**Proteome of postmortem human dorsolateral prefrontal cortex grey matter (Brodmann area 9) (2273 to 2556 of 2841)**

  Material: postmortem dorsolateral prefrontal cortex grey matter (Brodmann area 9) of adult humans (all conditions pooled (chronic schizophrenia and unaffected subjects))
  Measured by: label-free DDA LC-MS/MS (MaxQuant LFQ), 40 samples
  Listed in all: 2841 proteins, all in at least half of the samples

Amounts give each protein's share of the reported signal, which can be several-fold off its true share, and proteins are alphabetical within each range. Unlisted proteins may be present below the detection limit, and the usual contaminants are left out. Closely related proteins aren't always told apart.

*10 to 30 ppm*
Fatty acid CoA ligase Acsl3 (ACSL3) [O95573]; MICOS complex subunit MIC27 (APOOL) [Q6UXV4]; E3 ubiquitin-protein ligase ARIH1 (ARIH1) [Q9Y4X5]; BRISC and BRCA1-A complex member 2 (BABAM2) [Q9NXR7]; C2 domain-containing protein 5 (C2CD5) [Q86YS7]; Calcium-binding and coiled-coil domain-containing protein 1 (CALCOCO1) [Q9P1Z2]; Cytosolic arginine sensor for mTORC1 subunit 2 (CASTOR2) [A6NHX0]; Cell division cycle and apoptosis regulator protein 1 (CCAR1) [Q8IX12]; Coiled-coil domain-containing protein 43 (CCDC43) [Q96MW1]; Centrosomal protein of 41 kDa (CEP41) [Q9BYV8]; Charged multivesicular body protein 1a (CHMP1A) [Q9HD42]; Mitochondrial disaggregase (CLPB) [Q9H078]; ATP-dependent Clp protease proteolytic subunit, mitochondrial (CLPP) [Q16740]; Cleavage and polyadenylation specificity factor subunit 7 (CPSF7) [Q8N684]; Protein cereblon (CRBN) [Q96SW2]; Catenin delta-1 (CTNND1) [O60716]; Protein Dr1 (DR1) [Q01658]; Echinoderm microtubule-associated protein-like 2 (EML2) [O95834]; FAS-associated factor 1 (FAF1) [Q9UNN5]; Gamma-aminobutyric acid receptor subunit alpha-1 (GABRA1) [P14867]; Glutamate decarboxylase 1 (GAD1) [Q99259]; Galactose mutarotase (GALM) [Q96C23]; FAD-linked sulfhydryl oxidase ALR (GFER) [P55789]; Geranylgeranyl pyrophosphate synthase (GGPS1) [O95749]; Guanine nucleotide-binding protein subunit alpha-13 (GNA13) [Q14344]; Guanylate cyclase soluble subunit alpha-2 (GUCY1A2) [P33402]; Hyccin 2 (HYCC2) [Q8IXS8]; KH domain-containing, RNA-binding, signal transduction-associated protein 3 (KHDRBS3) [O75525].
Lysosome-associated membrane glycoprotein 1 (LAMP1) [P11279]; Leucine carboxyl methyltransferase 1 (LCMT1) [Q9UIC8]; Endoplasmic reticulum junction formation protein lunapark (LNPK) [Q9C0E8]; LysM and putative peptidoglycan-binding domain-containing protein 2 (LYSMD2) [Q8IV50]; MAP6 domain-containing protein 1 (MAP6D1) [Q9H9H5]; Methylmalonyl-CoA epimerase, mitochondrial (MCEE) [Q96PE7]; Multiple epidermal growth factor-like domains protein 10 (MEGF10) [Q96KG7]; Myotubularin-related protein 12 (MTMR12) [Q9C0I1]; NFU1 iron-sulfur cluster scaffold homolog, mitochondrial (NFU1) [Q9UMS0]; OCIA domain-containing protein 1 (OCIAD1) [Q9NX40]; Polyadenylate-binding protein-interacting protein 1 (PAIP1) [Q9H074]; Retinal rod rhodopsin-sensitive cGMP 3',5'-cyclic phosphodiesterase subunit delta (PDE6D) [O43924]; Phospholipase A-2-activating protein (PLAA) [Q9Y263]; Pleckstrin homology domain-containing family A member 6 (PLEKHA6) [Q9Y2H5]; Phospholipid phosphatase 3 (PLPP3) [O14495]; Protein phosphatase 1 regulatory subunit 12B (PPP1R12B) [O60237]; Phosphoribosyl pyrophosphate synthase-associated protein 1 (PRPSAP1) [Q14558]; Protein PRRC2A (PRRC2A) [P48634]; Queuosine 5'-phosphate N-glycosylase/hydrolase (QNG1) [Q5T6V5]; Rab3 GTPase-activating protein non-catalytic subunit (RAB3GAP2) [Q9H2M9]; Rap guanine nucleotide exchange factor 6 (RAPGEF6) [Q8TEU7]; Ras GTPase-activating protein 1 (RASA1) [P20936]; Rabenosyn-5 (RBSN) [Q9H1K0]; CapZ-interacting protein (RCSD1) [Q6JBY9]; ATP-dependent DNA helicase Q1 (RECQL) [P46063]; Receptor expression-enhancing protein 1 (REEP1) [Q9H902]; RalBP1-associated Eps domain-containing protein 2 (REPS2) [Q8NFH8]; GTP-binding protein Rheb (RHEB) [Q15382].
Regulating synaptic membrane exocytosis protein 3 (RIMS3) [Q9UJD0]; Regulator of microtubule dynamics protein 1 (RMDN1) [Q96DB5]; Deoxynucleoside triphosphate triphosphohydrolase SAMHD1 (SAMHD1) [Q9Y3Z3]; Histone deacetylase complex subunit SAP18 (SAP18) [O00422]; Small COPII coat GTPase SAR1A (SAR1A) [Q9NR31]; Serine--tRNA ligase, mitochondrial (SARS2) [Q9NP81]; Syntenin-1 (SDCBP) [O00560]; Translocation protein SEC62 (SEC62) [Q99442]; NAD-dependent protein deacylase sirtuin-5, mitochondrial (SIRT5) [Q9NXA8]; U2 small nuclear ribonucleoprotein A' (SNRPA1) [P09661]; Sorting nexin-4 (SNX4) [O95219]; Serine/arginine repetitive matrix protein 2 (SRRM2) [Q9UQ35]; Striatin-3 (STRN3) [Q13033]; Synergin gamma (SYNRG) [Q9UMZ2]; TATA-binding protein-associated factor 2N (TAF15) [Q92804]; Tax1-binding protein 3 (TAX1BP3) [O14907]; Trans-Golgi network integral membrane protein 2 (TGOLN2) [O43493]; Tensin-3 (TNS3) [Q68CZ2]; DNA topoisomerase 1 (TOP1) [P11387]; Tetratricopeptide repeat protein 9C (TTC9C) [Q8N5M4]; Elongation factor Tu, mitochondrial (TUFM) [P49411]; Ubiquitin-like modifier-activating enzyme 5 (UBA5) [Q9GZZ9]; Ubiquitin-conjugating enzyme E2 R2 (UBE2R2) [Q712K3]; UBX domain-containing protein 6 (UBXN6) [Q9BZV1].

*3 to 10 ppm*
L-aminoadipate-semialdehyde dehydrogenase-phosphopantetheinyl transferase (AASDHPPT) [Q9NRN7]; Long-chain-fatty-acid--CoA ligase 4 (ACSL4) [O60488]; Disintegrin and metalloproteinase domain-containing protein 10 (ADAM10) [O14672]; Latrophilin-3 (ADGRL3) [E7EMR3]; All-trans-retinol dehydrogenase [NAD(+)] ADH1B (ADH1B) [P00325]; Proteasomal ubiquitin receptor ADRM1 (ADRM1) [Q16186]; Acylglycerol kinase, mitochondrial (AGK) [Q53H12]; Protein argonaute-1 (AGO1) [Q9UL18]; A-kinase anchor protein 1, mitochondrial (AKAP1) [Q92667]; Ankyrin repeat and sterile alpha motif domain-containing protein 1B (ANKS1B) [Q7Z6G8]; Amyloid-beta A4 precursor protein-binding family A member 1 (APBA1) [Q02410]; Methylthioribulose-1-phosphate dehydratase (APIP) [Q96GX9]; Beta-2-glycoprotein 1 (APOH) [P02749]; ADP-ribosylation factor GTPase-activating protein 2 (ARFGAP2) [Q8N6H7]; Arfaptin-2 (ARFIP2) [P53365]; Autophagy protein 5 (ATG5) [Q9H1Y0]; Atlastin-3 (ATL3) [Q6DD88]; Ataxin-10 (ATXN10) [Q9UBB4]; BCAS3 microtubule associated cell migration factor (BCAS3) [Q9H6U6]; Branched-chain-amino-acid aminotransferase, mitochondrial (BCAT2) [O15382]; BRCA2 and CDKN1A-interacting protein (BCCIP) [Q9P287]; Lys-63-specific deubiquitinase BRCC36 (BRCC3) [P46736]; Complement C1s subcomponent (C1S) [P09871]; Complement component C9 (C9) [P02748].
Voltage-dependent L-type calcium channel subunit beta-1 (CACNB1) [Q02641]; F-actin-uncapping protein LRRC16A (CARMIL1) [Q5VZK9]; Coiled-coil domain-containing protein 177 (CCDC177) [Q9NQR7]; Coiled-coil domain-containing protein 90B, mitochondrial (CCDC90B) [Q9GZT6]; Centriole, cilia and spindle-associated protein (CCSAP) [Q6IQ19]; Vacuolar fusion protein CCZ1 homolog (CCZ1/CCZ1B) [P86791]; Scavenger receptor cysteine-rich type 1 protein M130 (CD163) [Q86VB7]; Cell division cycle 5-like protein (CDC5L) [Q99459]; Charged multivesicular body protein 1b (CHMP1B) [Q7LBR1]; Charged multivesicular body protein 4a (CHMP4A) [Q9BY43]; N-chimaerin (CHN1) [P15882]; CDGSH iron-sulfur domain-containing protein 3, mitochondrial (CISD3) [P0C7P0]; Coatomer subunit gamma-1 (COPG1) [Q9Y678]; Complexin-3 (CPLX3) [Q8WVH0]; Copine-1 (CPNE1) [Q99829]; Protein CREG1 (CREG1) [O75629]; Protein disulfide isomerase CRELD1 (CRELD1) [Q96HD1]; D-ribitol-5-phosphate cytidylyltransferase (CRPPA) [A4D126]; Decorin (DCN) [P07585]; m7GpppX diphosphatase (DCPS) [Q96C86]; Triacylglycerol hydrolase DDHD2 (DDHD2) [O94830]; DDRGK domain-containing protein 1 (DDRGK1) [Q96HY6]; ATP-dependent RNA helicase DDX3X (DDX3X) [A0A2R8Y5G6]; Probable ATP-dependent RNA helicase DDX5 (DDX5) [P17844].
Disco-interacting protein 2 homolog C (DIP2C) [Q9Y2E4]; ATP synthase subunit s, mitochondrial (DMAC2L) [Q99766]; Mitochondrial import inner membrane translocase subunit TIM14 (DNAJC19) [Q96DA6]; Double C2-like domain-containing protein alpha (DOC2A) [Q14183]; Dynein light chain Tctex-type 1 (DYNLT1) [P63172]; Eukaryotic translation elongation factor 1 epsilon-1 (EEF1E1) [O43324]; Translation initiation factor eIF2B subunit alpha (EIF2B1) [Q14232]; Translation initiation factor eIF2B subunit gamma (EIF2B3) [Q9NR50]; Eukaryotic translation initiation factor 3 subunit M (EIF3M) [Q7L2H7]; EARP and GARP complex-interacting protein 1 (EIPR1) [Q53HC9]; ELAV-like protein 3 (ELAVL3) [Q14576]; ELKS/Rab6-interacting/CAST family member 1 (ERC1) [Q8IUD2]; Exocyst complex component 6B (EXOC6B) [Q9Y2D4]; Fibroblast growth factor 1 (FGF1) [P05230]; Filamin-C (FLNC) [Q14315]; Fragile X messenger ribonucleoprotein 1 (FMR1) [Q06787]; Fibronectin (FN1) [P02751]; Protein farnesyltransferase/geranylgeranyltransferase type-1 subunit alpha (FNTA) [P49354]; 1,4-alpha-glucan-branching enzyme (GBE1) [Q04446]; Grancalcin (GCA) [P28676]; GTPase IMAP family member 4 (GIMAP4) [Q9NUV9]; Glycine dehydrogenase (decarboxylating), mitochondrial (GLDC) [P23378]; Cytokine-like nuclear factor N-PAC (GLYR1) [Q49A26]; Mannose-1-phosphate guanylyltransferase catalytic subunit beta (GMPPB) [Q9Y5P6].
Golgin subfamily B member 1 (GOLGB1) [Q14789]; Golgi reassembly-stacking protein 2 (GORASP2) [Q9H8Y8]; Glutamate receptor 2 (GRIA2) [P42262]; Maleylacetoacetate isomerase (GSTZ1) [A0A0A0MR33]; Guanylate cyclase soluble subunit alpha-1 (GUCY1A1) [Q02108]; Histone H1.5 (H1-5) [P16401]; Histone deacetylase 2 (HDAC2) [Q92769]; Probable E3 ubiquitin-protein ligase HERC4 (HERC4) [Q5GLZ8]; Heterogeneous nuclear ribonucleoprotein U-like protein 1 (HNRNPUL1) [Q9BUJ2]; (3R)-3-hydroxyacyl-CoA dehydrogenase (HSD17B8) [Q92506]; Heat shock protein beta-8 (HSPB8) [Q9UJY1]; Islet cell autoantigen 1 (ICA1) [Q05084]; Immunoglobulin heavy variable 3-7 (IGHV3-7) [P01780]; Inverted formin-2 (INF2) [Q27J81]; Inositol polyphosphate-5-phosphatase A (INPP5A) [Q14642]; Integrin alpha-V (ITGAV) [P06756]; Integrin beta-8 (ITGB8) [P26012]; Kv channel-interacting protein 4 (KCNIP4) [Q6PIL6]; Importin subunit alpha-5 (KPNA1) [P52294]; Importin subunit alpha-7 (KPNA6) [O60684]; Serine beta-lactamase-like protein LACTB, mitochondrial (LACTB) [P83111]; Lethal(2) giant larvae protein homolog 1 (LLGL1) [Q15334]; Protein ERGIC-53 (LMAN1) [P49257]; Leucine-rich repeat-containing protein 40 (LRRC40) [Q9H9A6].
Protein LSM14 homolog A (LSM14A) [Q8ND56]; Putative RNA-binding protein Luc7-like 2 (LUC7L2) [Q9Y383]; LYR motif-containing protein 9 (LYRM9) [A8MSI8]; Melanoma-associated antigen D2 (MAGED2) [Q9UNF1]; Protein mago nashi homolog (MAGOH/MAGOHB) [P61326]; Mitogen-activated protein kinase 9 (MAPK9) [P45984]; Membrane-bound acylglycerophosphatidylinositol O-acyltransferase MBOAT7 (MBOAT7) [Q96N66]; Mapk-regulated corepressor-interacting protein 1 (MCRIP1) [C9JLW8]; Methionine aminopeptidase 1 (METAP1) [P53582]; [F-actin]-monooxygenase MICAL3 (MICAL3) [Q7RTP6]; Malectin (MLEC) [Q14165]; MAGUK p55 subfamily member 2 (MPP2) [Q14168]; Myosin phosphatase Rho-interacting protein (MPRIP) [Q6WCQ1]; RNA-binding protein Musashi homolog 2 (MSI2) [Q96DH6]; Myotubularin (MTM1) [Q13496]; Musculoskeletal embryonic nuclear protein 1 (MUSTN1) [Q8IVN3]; Nuclear autoantigenic sperm protein (NASP) [P49321]; Acyl carrier protein, mitochondrial (NDUFAB1) [O14561]; NADH dehydrogenase [ubiquinone] 1 beta subcomplex subunit 8, mitochondrial (NDUFB8) [O95169]; Neuroligin-2 (NLGN2) [Q8NFZ4]; Nucleolar and coiled-body phosphoprotein 1 (NOLC1) [Q14978]; Neuronal pentraxin-2 (NPTX2) [P47972]; Cleavage and polyadenylation specificity factor subunit 5 (NUDT21) [O43809]; Protein numb homolog (NUMB) [P49757].
Nuclear pore complex protein Nup50 (NUP50) [Q9UKX7]; Oxysterol-binding protein-related protein 2 (OSBPL2) [Q9H1P3]; Alpha-parvin (PARVA) [Q9NVD7]; Neuroendocrine convertase 2 (PCSK2) [P16519]; PDZ and LIM domain protein 1 (PDLIM1) [O00151]; PHD finger-like domain-containing protein 5A (PHF5A) [Q7RTV0]; Phosphatidylinositol 4-kinase alpha (PI4KA) [P42356]; Phosphoinositide 3-kinase regulatory subunit 4 (PIK3R4) [Q99570]; Inactive phospholipase C-like protein 2 (PLCL2) [Q9UPR0]; PI-PLC X domain-containing protein 3 (PLCXD3) [Q63HM9]; Mitochondrial-processing peptidase subunit alpha (PMPCA) [Q10713]; Pinin (PNN) [Q9H307]; Polyribonucleotide nucleotidyltransferase 1, mitochondrial (PNPT1) [Q8TCS8]; NADPH--cytochrome P450 reductase (POR) [P16435]; Liprin-alpha-4 (PPFIA4) [O75335]; Serine/threonine-protein phosphatase PP1-gamma catalytic subunit (PPP1CC) [P36873]; Serine/threonine-protein phosphatase 2A 55 kDa regulatory subunit B delta isoform (PPP2R2D) [Q66LE6]; Serine/threonine-protein phosphatase 2A 56 kDa regulatory subunit beta isoform (PPP2R5B) [Q15173]; Serine/threonine-protein phosphatase 6 regulatory subunit 3 (PPP6R3) [Q5H9R7]; PRA1 family protein 2 (PRAF2) [O60831]; Protein kinase cGMP-dependent 1 (PRKG1) [A0A2R8YE50]; Exopolyphosphatase PRUNE1 (PRUNE1) [Q86TP1]; Prostamide/prostaglandin F synthase (PRXL2B) [Q8TBF2]; PH and SEC7 domain-containing protein 1 (PSD) [A5PKW4].
Receptor-type tyrosine-protein phosphatase alpha (PTPRA) [P18433]; Nicotinate-nucleotide pyrophosphorylase [carboxylating] (QPRT) [Q15274]; Ras-related protein Rab-12 (RAB12) [Q6IQ22]; Rab3 GTPase-activating protein catalytic subunit (RAB3GAP1) [Q15042]; Ras-related protein Rab-4B (RAB4B) [P61018]; Ribokinase (RBKS) [Q9H477]; RNA-binding protein 25 (RBM25) [P49756]; Oligoribonuclease, mitochondrial (REXO2) [Q9Y3B8]; Ribonuclease T2 (RNASET2) [O00584]; Ribosomal protein eL42-like (RPL36AL/RPL36A) [Q969Q0]; Ribosomal protein S6 kinase alpha-2 (RPS6KA2) [Q15349]; Serum amyloid A-1 protein (SAA1) [P0DJI8]; Secretory carrier-associated membrane protein 3 (SCAMP3) [O14828]; Lysosome membrane protein 2 (SCARB2) [Q14108]; Scinderin (SCIN) [Q9Y6U3]; Sodium channel regulatory subunit beta-2 (SCN2B) [O60939]; Syndecan-4 (SDC4) [P31431]; Selenide, water dikinase 1 (SEPHS1) [P49903]; Stress-associated endoplasmic reticulum protein 2 (SERP2/SERP1) [Q8N6R1]; Glia-derived nexin (SERPINE2) [P07093]; SH3 and multiple ankyrin repeat domains protein 2 (SHANK2) [Q9UPX8]; Protein Shroom2 (SHROOM2) [Q13796]; Solute carrier family 12 member 2 (SLC12A2) [P55011]; Vesicular glutamate transporter 2 (SLC17A6) [Q9P2U8].
Small nuclear ribonucleoprotein Sm D3 (SNRPD3) [P62318]; NHP2-like protein 1 (SNU13) [P55769]; Sorting nexin-9 (SNX9) [Q9Y5X1]; Sperm-associated antigen 7 (SPAG7) [O75391]; Spondin-1 (SPON1) [Q9HCB6]; SPRY domain-containing protein 4 (SPRYD4) [Q8WW59]; Serine/arginine repetitive matrix protein 1 (SRRM1) [Q8IYB3]; Serine/arginine-rich splicing factor 6 (SRSF6) [Q13247]; Serine/arginine-rich splicing factor 9 (SRSF9) [Q13242]; STAM-binding protein (STAMBP) [O95630]; Stromal interaction molecule 1 (STIM1) [Q13586]; SURP and G-patch domain-containing protein 2 (SUGP2) [Q8IX01]; SUZ RNA-binding domain-containing (SZRD1) [Q7Z422]; Serine/threonine-protein kinase TAO1 (TAOK1) [Q7L7X3]; TBC1 domain family member 5 (TBC1D5) [Q92609]; Telomeric repeat-binding factor 2-interacting protein 1 (TERF2IP) [Q9NYB0]; Transferrin receptor protein 1 (TFRC) [P02786]; Threonine synthase-like 1 (THNSL1) [Q8IYQ7]; Thiamine-triphosphatase (THTPA) [Q9BU02]; Tropomodulin-3 (TMOD3) [Q9NYL9]; Mitochondrial import receptor subunit TOM40 homolog (TOMM40) [O96008]; Thiopurine S-methyltransferase (TPMT) [P51580]; Trafficking protein particle complex subunit 3 (TRAPPC3) [O43617]; CCA tRNA nucleotidyltransferase 1, mitochondrial (TRNT1) [Q96Q11].
Tetratricopeptide repeat protein 7B (TTC7B) [Q86TV6]; Tubby protein homolog (TUB) [P50607]; Thioredoxin reductase 2, mitochondrial (TXNRD2) [Q9NNW7]; Ubiquitin-like protein 4A (UBL4A) [P11441]; Ubiquitin carboxyl-terminal hydrolase isozyme L5 (UCHL5) [Q9Y5K5]; Ubiquitin carboxyl-terminal hydrolase 31 (USP31) [Q70CQ4]; Vacuolar protein sorting-associated protein 45 (VPS45) [Q9NRW7]; Syndetin (VPS50) [Q96JG6]; Vacuolar protein sorting-associated protein 51 homolog (VPS51) [Q9UID3]; Actin-binding protein WASF2 (WASF2) [Q9Y6W5]; WD repeat-containing protein 20 (WDR20) [Q8TBZ3]; YLP motif-containing protein 1 (YLPM1) [P49750].